Title: Arabidopsis thaliana SECE1 (Preprotein translocase subunit SECE1)

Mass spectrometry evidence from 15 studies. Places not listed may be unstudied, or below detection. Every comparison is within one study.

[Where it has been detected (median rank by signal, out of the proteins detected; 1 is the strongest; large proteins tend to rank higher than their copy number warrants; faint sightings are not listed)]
* leaf: no. 1100 of 1700 (3 studies, 950 to 1900)
* seedling: no. 2200 of 4900 (5 studies, 1600 to 3500)
* whole plant: no. 2300 of 4600 (3 studies, 1800 to 2900)

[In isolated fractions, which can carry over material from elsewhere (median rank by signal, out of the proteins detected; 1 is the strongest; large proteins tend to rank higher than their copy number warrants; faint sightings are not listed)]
* shoot, thylakoids: no. 320 of 2600 (1 study)
* leaf, thylakoid membranes: no. 340 of 2000 (1 study)

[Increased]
* 24 h white light vs 0 h (etiolated), in whole seedlings of Arabidopsis thaliana Col-0 grown 3 days in the dark: 2.3-fold (n=3)
* 72 h white light vs 0 h (etiolated), in whole seedlings of Arabidopsis thaliana Col-0 grown 3 days in the dark: 5.6-fold (n=3)
* 96 h white light vs 0 h (etiolated), in whole seedlings of Arabidopsis thaliana Col-0 grown 3 days in the dark: 5.2-fold (n=3)

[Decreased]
* pNHP1 line vs wild type, in leaves of 28-day-old Arabidopsis thaliana plants: 1.7-fold (n=3)
* pNHP2 line vs wild type, in leaves of 28-day-old Arabidopsis thaliana plants: 4.2-fold (n=3)
* snap33-1 mutant vs wild type, in 12-day-old Arabidopsis thaliana seedlings: 9.9-fold (n=3)
* nitrogen starvation vs control with nitrogen, in Arabidopsis thaliana Col-0 plants: 1.6-fold (n=4)